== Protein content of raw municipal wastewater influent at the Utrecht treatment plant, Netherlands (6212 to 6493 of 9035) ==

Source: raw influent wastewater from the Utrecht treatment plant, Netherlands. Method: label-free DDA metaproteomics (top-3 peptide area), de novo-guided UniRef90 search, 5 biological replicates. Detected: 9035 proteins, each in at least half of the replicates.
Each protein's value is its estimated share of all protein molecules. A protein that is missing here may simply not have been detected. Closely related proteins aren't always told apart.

phosphoenolpyruvate carboxykinase (ATP) (UniRef100_UPI0013D8B8CB): 7.5 ppm; Phosphoribosylaminoimidazolecarboxamide formyltransferase (H6A20_05440) from Mordavella massiliensis: 7.5 ppm; Lactaldehyde reductase (A0A173Z4Q0): 7.5 ppm; Phosphoglycerate mutase 1 (PGAM1) from Gallus gallus: 7.5 ppm; Catalase (A0A8J7VMS2): 7.5 ppm; Outer membrane protein OmpA-like peptidoglycan-associated protein/opacity protein-like surface antigen (HNP38_001766) from Chryseobacterium defluvii: 7.5 ppm; Butanol dehydrogenase (A0A3D0HQ07): 7.5 ppm; phosphoenolpyruvate carboxykinase (ATP) (UniRef90_UPI000932AF4B): 7.4 ppm; Glyceraldehyde-3-phosphate dehydrogenase (A0A928PLZ8): 7.4 ppm, detected in 4 of 5; 12S seed storage globulin 2 (P14812) from Avena sativa: 7.4 ppm; Putative rhodanese-related sulfurtransferase (Multiple rhodanese domains) (A0A494TEL6): 7.4 ppm, detected in 3 of 5; Phosphoglycerate kinase (A0A0U3MV19): 7.4 ppm; Elongation factor Tu (tuf) from Blochmanniella floridana: 7.4 ppm.
flagellin (UniRef90_UPI0018A0D86F): 7.4 ppm; Fumarate reductase iron-sulfur subunit (G113_07113) from Aeromonas molluscorum: 7.4 ppm; Succinate dehydrogenase/fumarate reductase iron-sulfur subunit (A0AAE7N401): 7.4 ppm; succinate dehydrogenase/fumarate reductase iron-sulfur subunit (UniRef100_UPI0005A8688E): 7.4 ppm; succinate dehydrogenase/fumarate reductase iron-sulfur subunit (UniRef100_UPI001115CDB4): 7.4 ppm; succinate dehydrogenase/fumarate reductase iron-sulfur subunit (UniRef100_UPI0022DF4666): 7.4 ppm; Fumarate reductase iron-sulfur subunit (A0A2R7PUZ1): 7.4 ppm; Fumarate reductase iron-sulfur subunit (frdB) from Aeromonas salmonicida: 7.4 ppm; Fumarate reductase iron-sulfur subunit (I6G90_10720) from Aeromonas allosaccharophila: 7.4 ppm; succinate dehydrogenase/fumarate reductase iron-sulfur subunit (UniRef100_UPI0024448B15): 7.4 ppm; succinate dehydrogenase/fumarate reductase iron-sulfur subunit (UniRef100_UPI0021D9130D): 7.4 ppm; succinate dehydrogenase/fumarate reductase iron-sulfur subunit (UniRef100_UPI00051C5426): 7.4 ppm; succinate dehydrogenase/fumarate reductase iron-sulfur subunit (UniRef100_UPI000682A5BC): 7.4 ppm.
succinate dehydrogenase/fumarate reductase iron-sulfur subunit (UniRef100_UPI002B49E691): 7.4 ppm; Fumarate reductase iron-sulfur subunit (A0A2I8QZU9): 7.4 ppm; succinate dehydrogenase/fumarate reductase iron-sulfur subunit (UniRef100_UPI002B466C42): 7.4 ppm; succinate dehydrogenase/fumarate reductase iron-sulfur subunit (UniRef100_UPI001FCAE902): 7.4 ppm; succinate dehydrogenase/fumarate reductase iron-sulfur subunit (UniRef100_UPI002B49C885): 7.4 ppm; succinate dehydrogenase/fumarate reductase iron-sulfur subunit (UniRef100_UPI001B32E944): 7.4 ppm; succinate dehydrogenase/fumarate reductase iron-sulfur subunit (UniRef100_UPI0021CA516D): 7.4 ppm; succinate dehydrogenase/fumarate reductase iron-sulfur subunit (UniRef100_UPI00191D4C3D): 7.4 ppm; Fumarate reductase iron-sulfur subunit (HMPREF1168_03939) from Aeromonas veronii: 7.4 ppm; Fumarate reductase iron-sulfur subunit (AHA_3209) from Aeromonas hydrophila: 7.4 ppm; succinate dehydrogenase/fumarate reductase iron-sulfur subunit (UniRef100_UPI00300679DD): 7.4 ppm; Cell surface protein (F2Y87_29135) from Bacteroides cellulosilyticus: 7.4 ppm; PTS system glucose-specific EIICB component (G114_07545) from Aeromonas diversa: 7.4 ppm.
PTS system glucose-specific EIICB component (ptsG) from Aeromonas schubertii: 7.4 ppm; DNA-directed RNA polymerase subunit beta' (UniRef100_UPI00196A08C4): 7.4 ppm; DNA-directed RNA polymerase subunit beta' (UniRef100_UPI001116CDD6): 7.4 ppm; Adenylate kinase (adk) from Afipia massiliensis: 7.4 ppm; adenylate kinase (UniRef90_UPI0004675062): 7.4 ppm; Enolase (A0A1H2XT13): 7.4 ppm; DUF5115 domain-containing protein (F7D31_12920) from Segatella copri: 7.4 ppm; Triosephosphate isomerase (A0A812PE82): 7.4 ppm, detected in 4 of 5; Inosine-5'-monophosphate dehydrogenase (guaB) from Arcobacter nitrofigilis: 7.4 ppm; alkyl hydroperoxide reductase subunit C (UniRef90_UPI00053A5485): 7.4 ppm, detected in 4 of 5; Putative ABC transporter extracellular-binding protein (yurO) from Bifidobacterium bifidum: 7.4 ppm; PEP/pyruvate-binding domain-containing protein (UniRef90_UPI0025BAD05A): 7.4 ppm; Keratin type II cytoskeletal 7 (A0A8C2RYK8) from Capra hircus: 7.4 ppm.
carbohydrate porin (UniRef100_UPI002796B41A): 7.4 ppm; 2 3 4 5-tetrahydropyridine-2 6-dicarboxylate N-succinyltransferase (UniRef90_UPI00155607B1): 7.3 ppm; NIF system FeS cluster assembly NifU N-terminal domain-containing protein (A0A7X8PZR6): 7.3 ppm, detected in 4 of 5; porin (UniRef90_UPI00257AAEB9): 7.3 ppm; Carbohydrate ABC transporter substrate-binding protein (DW856_11895) from Roseburia intestinalis: 7.3 ppm; NAD-dependent epimerase/dehydratase family protein (UniRef90_UPI000D10E7CB): 7.3 ppm; Trigger factor (Bache_0197) from Bacteroides helcogenes: 7.3 ppm; TonB-dependent receptor (DXB80_07455) from Segatella copri: 7.3 ppm; hypothetical protein (UniRef90_UPI000FD259F4): 7.3 ppm; Molecular chaperone HtpG (A0A1I4DPE4): 7.3 ppm; Sugar ABC transporter substrate-binding protein (CHR60_01675) from Faecalibacterium prausnitzii: 7.3 ppm; Ketol-acid reductoisomerase (NADP(+)) (ilvC) from [Clostridium] fimetarium: 7.3 ppm; triose-phosphate isomerase (UniRef100_UPI0025DB37B0): 7.3 ppm.
Fe/S-dependent 2-methylisocitrate dehydratase AcnD (UniRef100_UPI0021B3BCD1): 7.3 ppm; Fe/S-dependent 2-methylisocitrate dehydratase AcnD (UniRef100_UPI00100A56A1): 7.3 ppm; Sarcoplasmic/endoplasmic reticulum calcium ATPase 1 (ATP2A1) from Gallus gallus: 7.3 ppm; Small ribosomal subunit protein uS4 (rpsD) from Fusicatenibacter saccharivorans: 7.2 ppm; Adenylate kinase (H2FWU4): 7.2 ppm; L-arabinose isomerase (A0A1Q6FX97): 7.2 ppm; pyruvate phosphate dikinase (UniRef90_UPI0028060229): 7.2 ppm; Elongation factor Tu (A0A2V2F949): 7.2 ppm; glycerol kinase GlpK (UniRef90_UPI002FCA5F63): 7.2 ppm; Cell division protein FtsZ (ftsZ) from Acinetobacter gerneri: 7.2 ppm, detected in 3 of 5; Enolase (eno) from Jeotgalibaca dankookensis: 7.2 ppm, detected in 4 of 5; cell surface protein (UniRef90_UPI0025862115): 7.2 ppm; 30S ribosomal protein S2 (UniRef90_UPI002730F435): 7.2 ppm, detected in 4 of 5.
porin OmpA (UniRef90_UPI0023DD8FF5): 7.2 ppm, detected in 4 of 5; Thioredoxin reductase (trxB2) from Serpentinimonas raichei: 7.2 ppm; Porin (por) from Neisseriaceae bacterium: 7.2 ppm, detected in 4 of 5; alpha-amylase family glycosyl hydrolase (UniRef90_UPI0026ED69E2): 7.2 ppm; Aldehyde-alcohol dehydrogenase (adhE) from Streptococcus suis: 7.1 ppm; CO-methylating acetyl-CoA synthase (cdhC) from Clostridium muellerianum: 7.1 ppm, detected in 4 of 5; Branched-chain-amino-acid aminotransferase (ilvE) from Aliarcobacter thereius: 7.1 ppm; Phosphate-binding protein PstS (pstS) from Comamonas thiooxydans: 7.1 ppm; Flagellin (hag_3) from Roseburia intestinalis: 7.1 ppm, detected in 4 of 5; Catalase (katA) from Arcobacter acticola: 7.1 ppm; Ketol-acid reductoisomerase (NADP(+)) (ilvC) from Sellimonas intestinalis: 7.1 ppm, detected in 4 of 5; Thioredoxin 1 scFv (UniRef90_UPI0029677BB3): 7.1 ppm; Aconitate hydratase B (C5O18_04090) from Amnimonas aquatica: 7.1 ppm.
Pyruvate-flavodoxin oxidoreductase (B6N60_01083) from Richelia sinica: 7.1 ppm; Aspartate--tRNA ligase (A0A1Q6JZC1): 7.1 ppm; elongation factor Tu (UniRef90_UPI0003821D5B): 7.1 ppm; Large ribosomal subunit protein bL12 (A0A4P6HU01): 7.1 ppm; Iron-sulfur cluster biogenesis chaperone, mitochondrial (FWILDA_LOCUS368) from Funneliformis geosporum: 7.1 ppm, detected in 4 of 5; Enolase (eno) from Arcobacter acticola: 7.1 ppm; Small ribosomal subunit protein uS8 (rpsH) from Faucicola osloensis: 7.1 ppm; OmpA-like domain-containing protein (CJ670_02610) from Aliarcobacter cryaerophilus: 7.1 ppm; Methylmalonyl-CoA carboxyltransferase 5S subunit (ERS852425_02805) from Anaerostipes hadrus: 7.1 ppm; acetyl-CoA C-acetyltransferase (UniRef90_UPI002958A1D4): 7.1 ppm; Glutamine synthetase (A0A564TR43): 7.1 ppm; Glutamine synthetase (C4N24_01720) from Faecalibacterium prausnitzii: 7.1 ppm; NADH oxidase (A0A7G1JLA3): 7.1 ppm.
Transcription termination factor Rho (rho) from Arcobacter nitrofigilis: 7.1 ppm; Calx-beta domain-containing protein (UniRef90_UPI0018A064E4): 7 ppm; Thioredoxin reductase (DFR45_11244) from Extensimonas vulgaris: 7 ppm; Thioredoxin reductase (A0A349W6V6): 7 ppm; TonB-dependent receptor (UniRef90_UPI002ACDF725): 7 ppm; Chaperonin GroEL (A0A7X8QZC3): 7 ppm; isocitrate lyase (UniRef90_UPI0025864975): 7 ppm; class II fructose-bisphosphate aldolase (UniRef90_UPI001BDABD9E): 7 ppm; porin OmpA (UniRef90_UPI00207B3372): 7 ppm; Ketol-acid reductoisomerase (NADP(+)) (ilvC) from Pararhodospirillum photometricum: 7 ppm, detected in 3 of 5; carbohydrate porin (UniRef90_UPI00286DD646): 7 ppm; Isocitrate lyase (A0A950MAY4): 7 ppm; electron transfer flavoprotein subunit alpha/FixB family protein (UniRef90_UPI001CBCE9BB): 7 ppm.
Elongation factor G (fusA) from Alkanindiges hydrocarboniclasticus: 7 ppm; Flagellin (A0A940QDM8): 7 ppm, detected in 3 of 5; pilin (UniRef90_UPI0023DE6560): 7 ppm; phasin family protein (UniRef90_UPI00235F8F7A): 7 ppm; Chaperonin GroEL (A0A1C5SE48): 7 ppm, detected in 4 of 5; cytochrome D1 domain-containing protein (UniRef90_UPI001AB03A3F): 7 ppm; outer membrane protein OmpA (UniRef90_UPI000C322794): 7 ppm; Glutamine synthetase (Tola_0459) from Tolumonas auensis: 7 ppm; carbon starvation CstA family protein (UniRef90_UPI002942471C): 7 ppm; Carbon starvation protein A (DW142_02565) from Mediterraneibacter gnavus: 7 ppm; translational GTPase TypA (UniRef90_UPI0003F5313B): 7 ppm; Phosphoglycerate kinase (PGK2) from Gallus gallus: 7 ppm; hypothetical protein (UniRef90_UPI0025C7280D): 7 ppm.
Chaperonin CPN60-2 mitochondrial (Tci_000461) from Tanacetum cinerariifolium: 7 ppm; pyruvate:ferredoxin (flavodoxin) oxidoreductase (UniRef90_UPI002FE07ED7): 6.9 ppm; 50S ribosomal protein L19 (UniRef100_UPI00125FDAFC): 6.9 ppm, detected in 4 of 5; 50S ribosomal protein L19 (UniRef100_UPI002B240268): 6.9 ppm, detected in 4 of 5; 50S ribosomal protein L19 (UniRef100_UPI001EE08085): 6.9 ppm, detected in 4 of 5; Lysine--tRNA ligase (L1MT27): 6.9 ppm; Elongation factor G (fusA) from Pseudomonas syringae: 6.9 ppm, detected in 4 of 5; PL29 family lyase N-terminal domain-containing protein (UniRef100_UPI00202FF244): 6.9 ppm; phosphoenolpyruvate carboxykinase (ATP) (UniRef100_UPI0005017EC4): 6.9 ppm; DNA-directed RNA polymerase subunit beta (A0A3P1Z9Y4): 6.9 ppm; Glyceraldehyde-3-phosphate dehydrogenase (A0A142YKD7): 6.9 ppm; Elongation factor Ts (tsf) from Acinetobacter boissieri: 6.9 ppm; 2-oxoglutarate:acceptor oxidoreductase beta subunit (oorB) from Malaciobacter pacificus: 6.9 ppm, detected in 4 of 5.
2-oxoglutarate ferredoxin oxidoreductase subunit beta (FDK22_10160) from Arcobacter arenosus: 6.9 ppm, detected in 4 of 5; 2-oxoglutarate ferredoxin oxidoreductase subunit beta (CRU91_04525) from Aliarcobacter vitoriensis: 6.9 ppm, detected in 4 of 5; carbonic anhydrase 3 (UniRef90_UPI0003C02B39): 6.9 ppm; Beta-enolase (V9KVQ5) from Callorhinchus milii: 6.9 ppm; Pyruvate phosphate dikinase (A0A928MHW6): 6.9 ppm; flagellin (UniRef90_UPI000417EAF1): 6.9 ppm, detected in 4 of 5; TRAP transporter substrate-binding protein DctP (A0A940EXJ2): 6.9 ppm; ABC transporter substrate-binding protein (A0A973B5S7): 6.9 ppm; TRAP transporter substrate-binding protein DctP (A0A7L8SJW8): 6.9 ppm; ABC transporter substrate-binding protein (A0A0Q4YB34): 6.9 ppm; Small ribosomal subunit protein uS4 (rpsD) from Lacrimispora saccharolytica: 6.9 ppm; Succinate--CoA ligase (A0A951Z0T9): 6.9 ppm; Aldehyde dehydrogenase (DFR48_101242) from Ciceribacter lividus: 6.9 ppm.
superoxide dismutase (UniRef90_UPI00293D7D83): 6.9 ppm; Nitrous-oxide reductase (CEW87_02395) from Parazoarcus communis: 6.9 ppm; Chaperonin GroEL (A0A354CHS4): 6.9 ppm; Co-chaperonin GroES (A0A9D8NFL0): 6.9 ppm; Large ribosomal subunit protein bL17 (rplQ) from Tibeticola sediminis: 6.9 ppm; Malate dehydrogenase (A0A1U9JJS6): 6.8 ppm; Trimeric autotransporter adhesin YadA-like C-terminal membrane anchor domain-containing protein (A0A172YMK6): 6.8 ppm; CSD domain-containing protein (IV74_GL000198) from Carnobacterium divergens: 6.8 ppm; pyruvate kinase (UniRef100_UPI001247465E): 6.8 ppm; Pyruvate kinase (pyk) from Aliarcobacter cryaerophilus: 6.8 ppm; pyruvate kinase (UniRef100_UPI000D01D5AB): 6.8 ppm; pyruvate kinase (UniRef100_UPI00100BE9C4): 6.8 ppm; Pyruvate kinase I (pykF) from Aliarcobacter trophiarum: 6.8 ppm.
Flagellar hook protein FlgE (NGX11_01570) from Aliarcobacter cryaerophilus: 6.8 ppm, detected in 4 of 5; Fumarate hydratase class I (A0A3B8XDB2): 6.8 ppm; Large ribosomal subunit protein uL2 (rplB) from Azotobacter vinelandii: 6.8 ppm; SusC/RagA family TonB-linked outer membrane protein (UniRef90_UPI002231BBFB): 6.8 ppm; Fimbrial subunit type 3 (mrkA) from Klebsiella pneumoniae: 6.8 ppm; Fimbrial protein (A0A7H4NCX9): 6.8 ppm; Chaperone protein DnaK (A0A421BG89): 6.8 ppm; ABC transporter substrate-binding protein (FYJ75_11970) from Roseburia porci: 6.8 ppm; Aldehyde dehydrogenase (BDD18_1781) from Acidovorax temperans: 6.8 ppm, detected in 4 of 5; 3-phosphoglycerate dehydrogenase (A0A5C6HLM7): 6.8 ppm, detected in 4 of 5; Glutamate dehydrogenase (R6W3I5): 6.8 ppm; 50S ribosomal protein L3 (UniRef90_UPI00261BD876): 6.8 ppm, detected in 4 of 5; Phosphate acetyltransferase (A0A351YEQ9): 6.8 ppm.
Multifunctional fusion protein (Tci_000380) from Tanacetum cinerariifolium: 6.7 ppm; Superoxide dismutase (C6570_16140) from Ottowia oryzae: 6.7 ppm; Chaperone protein DnaK (dnaK) from Crenobacter luteus: 6.7 ppm, detected in 4 of 5; Glyceraldehyde-3-phosphate dehydrogenase (Q3Y454) from Streptococcus suis: 6.7 ppm; ferritin (UniRef90_UPI0025F767D8): 6.7 ppm; Large ribosomal subunit protein bL21 (rplU) from Acinetobacter baylyi: 6.7 ppm; 50S ribosomal protein L13 (UniRef100_UPI00047954EC): 6.7 ppm; Pyruvate:ferredoxin oxidoreductase (BEN51_01650) from Clostridium isatidis: 6.7 ppm; Phosphoenolpyruvate carboxykinase (ATP) (R5HY03): 6.7 ppm; CARBOXYPEPTIDASE A (UniRef90_UPI0000110811): 6.7 ppm, detected in 4 of 5; Mfa1 family fimbria major subunit (UniRef90_UPI00129291E8): 6.7 ppm, detected in 4 of 5; Enolase (F4BLT0): 6.7 ppm; Adenylosuccinate synthetase (A0A522SAC2): 6.7 ppm.
Sec-dependent nitrous-oxide reductase (A0A849DA38): 6.7 ppm, detected in 3 of 5; acryloyl-CoA reductase electron transfer subunit gamma (UniRef90_UPI001F4441D0): 6.7 ppm; Electron transfer flavoprotein small subunit (A0A1C5XHN6): 6.7 ppm; acryloyl-CoA reductase electron transfer subunit gamma (UniRef90_UPI002D7EFAA1): 6.7 ppm; ADP-forming succinate--CoA ligase subunit beta (UniRef90_UPI0024ABB653): 6.7 ppm; anti-ptau heavy chain (UniRef90_UPI00029B853A): 6.7 ppm; Pyruvate carboxylase subunit B (A0A9E0DT97): 6.7 ppm; methionine--tRNA ligase (UniRef90_UPI00073D3FB3): 6.7 ppm; Methionine--tRNA ligase (A0A941UBP9): 6.7 ppm; Methionine--tRNA ligase (metG) from Shimwellia blattae: 6.7 ppm; Methionine--tRNA ligase (metG) from Mangrovibacter phragmitis: 6.7 ppm; Methionine--tRNA ligase (metG) from Tenebrionicola larvae: 6.7 ppm; ATP synthase subunit beta (A0A1Z9T9B6): 6.7 ppm, detected in 4 of 5.
UDP-glucose 4-epimerase (galE) from Trichococcus shcherbakoviae: 6.7 ppm; Hsp70 family protein (UniRef90_UPI0027B893B4): 6.6 ppm; Barwin domain-containing protein (A0A0E0MGR9) from Oryza punctata: 6.6 ppm; Barwin domain-containing protein (LOC127753744) from Oryza glaberrima: 6.6 ppm; Small ribosomal subunit protein uS3 (A0A1G5VGS4): 6.6 ppm; Lon protease (A0A143G269): 6.6 ppm; Rubrerythrin (R7MFC4): 6.6 ppm, detected in 3 of 5; chaperonin GroEL (UniRef90_UPI001BD3FA79): 6.6 ppm; Phosphate-binding protein PstS (pstS) from Rhodoferax aquaticus: 6.6 ppm; ATP-dependent Clp protease ATP-binding subunit clpA-like (clpC) from Symbiodinium microadriaticum: 6.6 ppm; flagellin (UniRef90_UPI002ACA9DAA): 6.6 ppm; UniRef90_UPI0000111D6F: 6.6 ppm; ADP-glyceromanno-heptose 6-epimerase (B0174_00970) from Arcobacter caeni: 6.6 ppm.
Catalase (A0A210W6Y7): 6.6 ppm; Large ribosomal subunit protein uL4 (rplD) from Psychrobacter arcticus: 6.6 ppm; Flagellin (ROSEINA2194_00549) from Roseburia inulinivorans: 6.6 ppm; Multifunctional fusion protein (DEO72_LG11g731) from Vigna unguiculata: 6.6 ppm; Cupin type-1 domain-containing protein (A0A0E0NED3) from Oryza rufipogon: 6.6 ppm; methionine adenosyltransferase (UniRef90_UPI00225E6D2A): 6.6 ppm; Fructose-1 6-bisphosphate aldolase class II (R6PTQ0): 6.6 ppm; Flagellin (SAMN02910350_00542) from Pseudobutyrivibrio xylanivorans: 6.6 ppm; SusC/RagA family TonB-linked outer membrane protein (UniRef90_UPI001984BBB9): 6.6 ppm; Enolase (A0A945SQS0): 6.6 ppm; pyruvate phosphate dikinase (UniRef90_UPI00266C88B4): 6.6 ppm; ferritin (UniRef90_UPI00234DB444): 6.6 ppm; Porin (CBP36_05000) from Acidovorax carolinensis: 6.5 ppm.
SusC/RagA family TonB-linked outer membrane protein (E1I98_24950) from Phocaeicola dorei: 6.5 ppm; Pyruvate kinase (A0A930EAN3): 6.5 ppm, detected in 4 of 5; Phosphoenolpyruvate carboxykinase (ATP) (pckA) from Paraprevotella xylaniphila: 6.5 ppm; flagellin (UniRef90_UPI000F541DA1): 6.5 ppm; class II fructose-1 6-bisphosphate aldolase (UniRef90_UPI000C7BD51F): 6.5 ppm; porin OmpF (UniRef90_UPI00202FEB60): 6.5 ppm; Protein translocase subunit SecY (secY) from Cloacibacterium normanense: 6.5 ppm; OmpH family outer membrane protein (EXN75_16290) from Segatella hominis: 6.5 ppm; Chaperone protein DnaK (A0A9E0K2I7): 6.5 ppm; Elongation factor Tu (A0A928ERE1): 6.5 ppm, detected in 4 of 5; nickel-dependent hydrogenase large subunit (UniRef100_UPI0011649258): 6.5 ppm; nickel-dependent hydrogenase large subunit (UniRef100_UPI001ED9FD0A): 6.5 ppm; nickel-dependent hydrogenase large subunit (UniRef100_UPI001EDDED4D): 6.5 ppm.
Hydrogenase 2 large subunit (AF76_05960) from Aliarcobacter butzleri: 6.5 ppm; carbamoyl-phosphate synthase large subunit (UniRef100_UPI0021B69B5E): 6.5 ppm; Carbamoyl phosphate synthase large chain (carB) from Arcobacter sp. AZ-2023: 6.5 ppm; fused isobutyryl-CoA mutase/GTPase IcmF (UniRef90_UPI00124B365D): 6.5 ppm; Fused isobutyryl-CoA mutase (icmF) from Candidatus Defluviicoccus seviourii: 6.5 ppm; 30S ribosomal protein S3 (UniRef90_UPI0026DD0876): 6.5 ppm; Aspartate--tRNA ligase (A0A1F2ZIY2): 6.4 ppm; PL29 family lyase N-terminal domain-containing protein (UniRef90_UPI001C3927BA): 6.4 ppm; Hydroxylamine reductase (A0A1C6CZ50): 6.4 ppm; carbon monoxide dehydrogenase/acetyl-CoA synthase methytransferase subunit (UniRef90_UPI0025FC7DF8): 6.4 ppm; SEC10/PgrA surface exclusion domain-containing protein (UniRef90_UPI000492CF76): 6.4 ppm; RNA recognition motif. (A.k.a. RRM RBD or RNP domain) (SAMN02745977_00075) from Brachymonas denitrificans: 6.4 ppm; elongation factor Tu (UniRef90_UPI0020770100): 6.4 ppm.
Porin (EZ242_17475) from Ramlibacter rhizophilus: 6.4 ppm; TIGR02647 family protein (NHF51_06840) from Aeromonas encheleia: 6.4 ppm; outer membrane protein transport protein (UniRef90_UPI00273CE4DA): 6.4 ppm; TonB-dependent receptor plug domain-containing protein (BACDOR_02260) from Phocaeicola dorei: 6.4 ppm, detected in 4 of 5; Acyl-CoA dehydrogenase (I6G67_01500) from Acinetobacter johnsonii: 6.4 ppm; hypothetical protein (UniRef90_UPI00232B3359): 6.4 ppm; NADH-quinone oxidoreductase subunit NuoB (UniRef90_UPI00272F41E4): 6.4 ppm, detected in 4 of 5; NADH-quinone oxidoreductase subunit NuoB (UniRef90_UPI002FC939C7): 6.4 ppm, detected in 4 of 5; NADH-quinone oxidoreductase subunit B (A0A3C0Y8S4): 6.4 ppm, detected in 4 of 5; NADH-quinone oxidoreductase subunit B (nuoB) from Brachymonas denitrificans: 6.4 ppm, detected in 4 of 5; NADH-quinone oxidoreductase subunit B (nuoB) from Ottowia oryzae: 6.4 ppm, detected in 4 of 5; NADH-quinone oxidoreductase subunit B (A0A1D2U895): 6.4 ppm, detected in 4 of 5; NADH-quinone oxidoreductase subunit B (nuoB) from Roseospira marina: 6.4 ppm, detected in 4 of 5.
NADH-quinone oxidoreductase subunit B (nuoB) from Pseudacidovorax intermedius: 6.4 ppm, detected in 4 of 5; NADH-quinone oxidoreductase subunit B family protein (UniRef90_UPI002177E1AF): 6.4 ppm, detected in 4 of 5; NADH-quinone oxidoreductase subunit B (nuoB) from Polaromonas naphthalenivorans: 6.4 ppm, detected in 4 of 5; DNA protection during starvation protein (A0A9E9B3E5): 6.4 ppm; Class II fructose-1 6-bisphosphate aldolase (A0A9D5PU26): 6.4 ppm; molecular chaperone DnaK (UniRef90_UPI0025ADDF39): 6.4 ppm; Branched-chain amino acid ABC transporter substrate-binding protein (HHL11_30935) from Ramlibacter agri: 6.3 ppm; Aconitate hydratase B (acnB) from Polynucleobacter cosmopolitanus: 6.3 ppm; Chaperonin GroEL (groEL) from Acinetobacter baylyi: 6.3 ppm.